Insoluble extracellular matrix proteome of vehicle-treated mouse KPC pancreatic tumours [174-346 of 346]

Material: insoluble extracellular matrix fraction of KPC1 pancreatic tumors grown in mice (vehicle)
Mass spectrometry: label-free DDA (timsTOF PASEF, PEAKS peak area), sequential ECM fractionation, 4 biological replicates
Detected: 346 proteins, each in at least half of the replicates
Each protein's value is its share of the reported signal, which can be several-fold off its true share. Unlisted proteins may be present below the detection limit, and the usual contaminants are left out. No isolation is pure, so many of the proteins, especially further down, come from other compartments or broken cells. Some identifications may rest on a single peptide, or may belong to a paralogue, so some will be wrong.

rank	symbol	protein	share (ppm)	found in	annotated in
174	Rab11fip2	Rab11 family-interacting protein 2	13	3/4	cell membrane and recycling endosome membrane
175	Rps13	Small ribosomal subunit protein uS15	12	4/4	cytoplasm and nucleus
176	Khdrbs1	KH domain-containing, RNA-binding, signal transduction-associated protein 1	12	4/4	nucleus and cytoplasm
177	Srsf6	Serine/arginine-rich splicing factor 6	12	3/4	nucleus
178	Serbp1	SERPINE1 mRNA-binding protein 1	12	4/4	cytoplasm and nucleus
179	Rpl19	Large ribosomal subunit protein eL19	12	4/4	cytoplasm
180	Thbs1	Thrombospondin-1	12	4/4	secreted and cell surface
181	Calm1	Calmodulin-1	12	4/4	cytoplasm and cytoskeleton
182	Tufm	Elongation factor Tu, mitochondrial	12	3/4	mitochondrion
183	Cox6b1	Cytochrome c oxidase subunit 6B1	11	4/4	mitochondrion
184	Ddx5	Probable ATP-dependent RNA helicase DDX5	11	4/4	nucleus and nucleolus
185	Numa1	Nuclear mitotic apparatus protein 1	11	4/4	nucleus and nucleoplasm
186	Uqcrb	Cytochrome b-c1 complex subunit 7	11	4/4	mitochondrion
187	Fbl	rRNA 2'-O-methyltransferase fibrillarin	11	4/4	nucleus and nucleolus
188	Col14a1	Collagen alpha-1(XIV) chain	11	4/4	secreted and extracellular space
189	Gpd2	Glycerol-3-phosphate dehydrogenase, mitochondrial	10	4/4	mitochondrion
190	Uqcrc1	Cytochrome b-c1 complex subunit 1, mitochondrial	10	4/4	mitochondrion
191	Cd44	CD44 antigen	9.7	4/4	cell membrane and cell projection
192	Ruvbl1	RuvB-like 1	9.3	4/4	nucleus and nucleoplasm
193	Khsrp	Far upstream element-binding protein 2	9.1	4/4	nucleus and cytoplasm
194	Rpl13a	Large ribosomal subunit protein uL13	9.1	4/4	cytoplasm
195	Rps25	Small ribosomal subunit protein eS25	8.7	4/4	cytoplasm
196	Chchd3	MICOS complex subunit Mic19	8.7	4/4	mitochondrion and cytoplasm
197	Tomm22	Mitochondrial import receptor subunit TOM22 homolog	8.7	4/4	mitochondrion
198	Fhl3	Four and a half LIM domains protein 3	8.4	4/4	nucleus and cytoplasm
199	Tpm3	Tropomyosin alpha-3 chain	8.4	4/4	cytoplasm and cytoskeleton
200	Crip1	Cysteine-rich protein 1	8.1	3/4	
201	Ctnnd1	Catenin delta-1	8	4/4	cell junction and adherens junction
202	Rps17	Small ribosomal subunit protein eS17	8	3/4	cytoplasm and nucleus
203	Plg	Plasminogen	7.8	3/4	secreted
204	Ank2	Ankyrin-2	7.8	2/4	cytoplasm and cytoskeleton
205	U2af2	Splicing factor U2AF 65 kDa subunit	7.8	4/4	nucleus
206	Snrnp70	U1 small nuclear ribonucleoprotein 70 kDa	7.7	4/4	nucleus and nucleoplasm
207	Cavin1	Caveolae-associated protein 1	7.7	4/4	membrane and caveola
208	Atp5pf	ATP synthase peripheral stalk subunit F6, mitochondrial	7.7	4/4	mitochondrion
209	Rps20	Small ribosomal subunit protein uS10	7.7	4/4	cytoplasm
210	Flnc	Filamin-C	7.6	4/4	cytoplasm and membrane
211	Hnrnpab	Heterogeneous nuclear ribonucleoprotein A/B	7.5	4/4	nucleus and cytoplasm
212	Anxa7	Annexin A7	7.2	4/4	
213	Rps28	Small ribosomal subunit protein eS28	7.1	4/4	cytoplasm and cytosol
214	Sec31a	Protein transport protein Sec31A	7	4/4	cytoplasm and cytoplasmic vesicle
215	U2af1	Splicing factor U2AF 35 kDa subunit	7	3/4	nucleus
216	Ndufb10	NADH dehydrogenase [ubiquinone] 1 beta subcomplex subunit 10	6.8	3/4	mitochondrion
217	Myh10	Myosin-10	6.6	4/4	cell projection and lamellipodium
218	Rpl10	Large ribosomal subunit protein uL16	6.5	3/4	cytoplasm
219	Rbm14	RNA-binding protein 14	6.5	3/4	nucleus and nucleolus
220	Rpl9	Large ribosomal subunit protein uL6	6.3	4/4	cytoplasm
221	Dhx9	ATP-dependent RNA helicase A	6.1	4/4	nucleus and nucleoplasm
222	Lasp1	LIM and SH3 domain protein 1	6	3/4	cytoplasm and cell cortex
223	Snrpd2	Small nuclear ribonucleoprotein Sm D2	5.9	4/4	cytoplasm and cytosol
224	Ndufa8	NADH dehydrogenase [ubiquinone] 1 alpha subcomplex subunit 8	5.9	4/4	mitochondrion
225	Nop56	Nucleolar protein 56	5.9	4/4	nucleus and nucleolus
226	Snrpn	Small nuclear ribonucleoprotein-associated protein N	5.9	4/4	nucleus
227	Mfap2	Microfibrillar-associated protein 2	5.8	4/4	secreted and extracellular space
228	Uqcrfs1	Cytochrome b-c1 complex subunit Rieske, mitochondrial	5.8	3/4	mitochondrion
229	Slc25a24	Mitochondrial adenyl nucleotide antiporter SLC25A24	5.6	4/4	mitochondrion
230	Srsf10	Serine/arginine-rich splicing factor 10	5.5	3/4	nucleus
231	Tmsb4x	Thymosin beta-4	5.3	4/4	cytoplasm and cytoskeleton
232	Tubb6	Tubulin beta-6 chain	5.3	3/4	cytoplasm and cytoskeleton
233	Sec13	Protein SEC13 homolog	5.1	4/4	cytoplasmic vesicle and copii-coated vesicle membrane
234	Golim4	Golgi integral membrane protein 4	5.1	4/4	Golgi and endosome membrane
235	Eef1b	Elongation factor 1-beta	5	3/4	
236	Ddx17	Probable ATP-dependent RNA helicase DDX17	5	4/4	nucleus and nucleolus
237	Fhl2	Four and a half LIM domains protein 2	5	4/4	cytoplasm and nucleus
238	Tra2a	Transformer-2 protein homolog alpha	5	4/4	nucleus
239	Camk2d	Calcium/calmodulin-dependent protein kinase type II subunit delta	4.8	3/4	cell membrane and sarcolemma
240	Sfxn3	Sideroflexin-3	4.8	2/4	mitochondrion
241	Itgb4	Integrin beta-4	4.7	4/4	cell membrane and cell junction
242	Rpl27	Large ribosomal subunit protein eL27	4.6	4/4	cytoplasm and cytosol
243	Naca	Nascent polypeptide-associated complex subunit alpha, muscle-specific form	4.5	3/4	cytoplasm and nucleus
244	Nsfl1c	NSFL1 cofactor p47	4.5	4/4	nucleus and Golgi
245	Dpt	Dermatopontin	4.5	4/4	secreted and extracellular space
246	Rpl36	Large ribosomal subunit protein eL36	4.4	3/4	cytoplasm and cytosol
247	Tmpo	Lamina-associated polypeptide 2, isoforms alpha/zeta	4.3	4/4	nucleus and chromosome
248	Rps23	Small ribosomal subunit protein uS12	4.2	3/4	cytoplasm and cytosol
249	Pgrmc1	Membrane-associated progesterone receptor component 1	4	3/4	microsome membrane and endoplasmic reticulum
250	Aebp1	Adipocyte enhancer-binding protein 1	4	4/4	secreted and cytoplasm
251	Tardbp	TAR DNA-binding protein 43	3.9	3/4	nucleus and cytoplasm
252	Rpl35a	Large ribosomal subunit protein eL33	3.9	3/4	cytoplasm
253	Rps10	Small ribosomal subunit protein eS10	3.8	3/4	cytoplasm and nucleus
254	Snrpe	Small nuclear ribonucleoprotein E	3.7	4/4	cytoplasm and cytosol
255	Rpl36a	Large ribosomal subunit protein eL42	3.7	4/4	cytoplasm
256	Tubb3	Tubulin beta-3 chain	3.6	2/4	cytoplasm and cytoskeleton
257	Rpl29	Large ribosomal subunit protein eL29	3.4	3/4	cytoplasm
258	Tm9sf3	Transmembrane 9 superfamily member 3	3.4	4/4	membrane
259	Cdh1	Cadherin-1	3.4	4/4	cell junction and adherens junction
260	Sf3b4	Splicing factor 3B subunit 4	3.2	4/4	nucleus
261	Col10a1	Collagen alpha-1(X) chain	3.2	3/4	secreted and extracellular space
262	Rcn2	Reticulocalbin-2	3.1	3/4	endoplasmic reticulum
263	Snrpg	Small nuclear ribonucleoprotein G	3.1	4/4	cytoplasm and cytosol
264	Rps21	Small ribosomal subunit protein eS21	3.1	4/4	cytoplasm and cytosol
265	Cbx3	Chromobox protein homolog 3	3	3/4	nucleus
266	Lgals2	Galectin-2	2.9	2/4	
267	Dazap1	DAZ-associated protein 1	2.9	3/4	cytoplasm and nucleus
268	Ndufv2	NADH dehydrogenase [ubiquinone] flavoprotein 2, mitochondrial	2.8	4/4	mitochondrion
269	Efemp2	EGF-containing fibulin-like extracellular matrix protein 2	2.8	4/4	secreted and extracellular space
270	Synpo	Synaptopodin	2.8	3/4	cytoplasm and cytoskeleton
271	Palld	Palladin	2.7	3/4	cytoplasm and cytoskeleton
272	Ndufab1	Acyl carrier protein, mitochondrial	2.7	3/4	mitochondrion
273	Cyb5b	Cytochrome b5 type B	2.6	2/4	mitochondrion
274	Itih1	Inter-alpha-trypsin inhibitor heavy chain H1	2.5	4/4	secreted
275	Ccdc18	Coiled-coil domain-containing protein 18	2.5	2/4	cytoplasm and cytoskeleton
276	Ndufs5	NADH dehydrogenase [ubiquinone] iron-sulfur protein 5	2.4	4/4	mitochondrion
277	Lgmn	Legumain	2.4	4/4	lysosome
278	Tuba1c	Tubulin alpha-1C chain	2.3	3/4	cytoplasm and cytoskeleton
279	Samm50	Sorting and assembly machinery component 50 homolog	2.3	4/4	mitochondrion and cytoplasm
280	Pgrmc2	Membrane-associated progesterone receptor component 2	2.2	3/4	membrane and nucleus
281	Ubap2l	Ubiquitin-associated protein 2-like	2.2	2/4	nucleus and chromosome
282	Rae1	mRNA export factor	2.1	3/4	cytoplasm and nucleus
283	Cyb5a	Cytochrome b5	2.1	4/4	endoplasmic reticulum and microsome membrane
284	Hnrnpd	Heterogeneous nuclear ribonucleoprotein D0	2.1	2/4	nucleus and cytoplasm
285	Grn	Progranulin	2	4/4	secreted and lysosome
286	Csrp1	Cysteine and glycine-rich protein 1	2	3/4	nucleus
287	Rbm39	RNA-binding protein 39	2	4/4	nucleus
288	Rpl37a	Large ribosomal subunit protein eL43	1.9	2/4	cytoplasm
289	Prxl2a	Peroxiredoxin-like 2A	1.9	2/4	cytoplasm and secreted
290	Ly6a	Lymphocyte antigen 6A-2/6E-1	1.9	4/4	cell membrane
291	Pdlim5	PDZ and LIM domain protein 5	1.8	2/4	postsynaptic density and presynapse
292	Tax1bp3	Tax1-binding protein 3	1.8	2/4	cytoplasm and nucleus
293	Soat1	Sterol O-acyltransferase 1	1.8	3/4	endoplasmic reticulum
294	Ltbp3	Latent-transforming growth factor beta-binding protein 3	1.8	4/4	secreted and extracellular space
295	Cttn	Src substrate cortactin	1.8	4/4	cytoplasm and cytoskeleton
296	Cox4i1	Cytochrome c oxidase subunit 4 isoform 1, mitochondrial	1.6	2/4	mitochondrion
297	S100a4	Protein S100-A4	1.6	3/4	secreted and nucleus
298	Atp5mf	ATP synthase F(0) complex subunit f, mitochondrial	1.6	4/4	mitochondrion
299	Csde1	Cold shock domain-containing protein E1	1.6	2/4	cytoplasm and stress granule
300	Fbln1	Fibulin-1	1.6	3/4	secreted and extracellular space
301	Dnaja1	DnaJ homolog subfamily A member 1	1.5	3/4	membrane and cytoplasm
302	Ndufs3	NADH dehydrogenase [ubiquinone] iron-sulfur protein 3, mitochondrial	1.4	4/4	mitochondrion
303	Pea15	Astrocytic phosphoprotein PEA-15	1.4	2/4	cytoplasm
304	Dbnl	Drebrin-like protein	1.3	2/4	cytoplasm and cytoskeleton
305	Hspa1a	Heat shock 70 kDa protein 1A	1.3	2/4	cytoplasm and nucleus
306	Fbn2	Fibrillin-2	1.3	4/4	secreted and extracellular space
307	Lbr	Delta(14)-sterol reductase LBR	1.3	2/4	nucleus and cytoplasm
308	Mbnl1	Muscleblind-like protein 1	1.3	2/4	nucleus and cytoplasm
309	Rcn3	Reticulocalbin-3	1.2	3/4	endoplasmic reticulum
310	Timm50	Mitochondrial import inner membrane translocase subunit TIM50	1.2	3/4	mitochondrion
311	Bsg	Basigin	1.2	2/4	cell membrane and photoreceptor inner segment
312	Col8a1	Collagen alpha-1(VIII) chain	1.2	2/4	secreted and extracellular space
313	Rbms1	RNA-binding motif, single-stranded-interacting protein 1	1.2	2/4	nucleus
314	Myom1	Myomesin-1	1.1	2/4	cytoplasm and myofibril
315	Lox	Protein-lysine 6-oxidase	1.1	2/4	secreted and extracellular space
316	Tomm40	Mitochondrial import receptor subunit TOM40 homolog	1.1	3/4	mitochondrion
317	Snrpd1	Small nuclear ribonucleoprotein Sm D1	0.94	3/4	cytoplasm and cytosol
318	Ctbp2	C-terminal-binding protein 2	0.94	2/4	nucleus and synapse
319	M6pr	Cation-dependent mannose-6-phosphate receptor	0.9	2/4	lysosome
320	Preb	Guanine nucleotide-exchange factor SEC12	0.9	2/4	endoplasmic reticulum and nucleus
321	Snrpc	U1 small nuclear ribonucleoprotein C	0.89	3/4	nucleus
322	Col7a1	Collagen alpha-1(VII) chain	0.89	3/4	secreted and extracellular space
323	Rad23b	UV excision repair protein RAD23 homolog B	0.88	3/4	nucleus and cytoplasm
324	Cox6a1	Cytochrome c oxidase subunit 6A1, mitochondrial	0.84	2/4	mitochondrion
325	Gar1	H/ACA ribonucleoprotein complex subunit 1	0.83	2/4	nucleus and nucleolus
326	Cnn3	Calponin-3	0.82	2/4	
327	Cdc37	Hsp90 co-chaperone Cdc37	0.81	3/4	cytoplasm
328	Ndufs1	NADH-ubiquinone oxidoreductase 75 kDa subunit, mitochondrial	0.81	2/4	mitochondrion
329	Ncstn	Nicastrin	0.79	2/4	membrane and cytoplasmic vesicle membrane
330	Mia2	Melanoma inhibitory activity protein 2	0.78	3/4	endoplasmic reticulum
331	Bmper	BMP-binding endothelial regulator protein	0.72	2/4	secreted
332	Otud7a	OTU domain-containing protein 7A	0.71	2/4	cytoplasm and nucleus
333	Col25a1	Collagen alpha-1(XXV) chain	0.69	2/4	membrane
334	Plekha2	Pleckstrin homology domain-containing family A member 2	0.61	2/4	cytoplasm and cell membrane
335	Fblim1	Filamin-binding LIM protein 1	0.58	2/4	cell junction and focal adhesion
336	Dnajc11	DnaJ homolog subfamily C member 11	0.57	2/4	mitochondrion
337	Ppp1cc	Serine/threonine-protein phosphatase PP1-gamma catalytic subunit	0.55	2/4	cytoplasm and nucleus
338	Sting1	Stimulator of interferon genes protein	0.54	2/4	endoplasmic reticulum and cytoplasm
339	Ngp	Neutrophilic granule protein	0.5	2/4	secreted and cytoplasmic granule
340	Mlec	Malectin	0.43	2/4	endoplasmic reticulum
341	Mia3	Transport and Golgi organization protein 1 homolog	0.32	2/4	endoplasmic reticulum
342	Col6a5	Collagen alpha-5(VI) chain	0.32	2/4	secreted and extracellular space
343	Larp4	La-related protein 4	0.31	2/4	cytoplasm and stress granule
344	Shc1	SHC-transforming protein 1	0.23	2/4	cytoplasm and cell junction
345	Rps29	Small ribosomal subunit protein uS14	0.18	2/4	cytoplasm and cytosol
346	Col11a2	Collagen alpha-2(XI) chain	0.17	2/4	secreted and extracellular space